Phenylalanyl-tRNA synthetase alpha chain (Farsa) in Cricetulus griseus

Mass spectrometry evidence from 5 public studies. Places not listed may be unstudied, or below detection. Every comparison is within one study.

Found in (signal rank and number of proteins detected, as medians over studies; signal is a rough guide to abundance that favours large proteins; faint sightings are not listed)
CHO-K1 cells	no. 640 of 3700 (4 studies, 360 to 980)
CHO-K1GS cells	no. 790 of 4700 (1 study)
CHO cells	no. 700 of 1200 (1 study)

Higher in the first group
day 7 vs day 3 of fed-batch cultivation [CHO-K1 cells from 2 L bioreactor fed-batch cultivations]: 1.6× (n=3)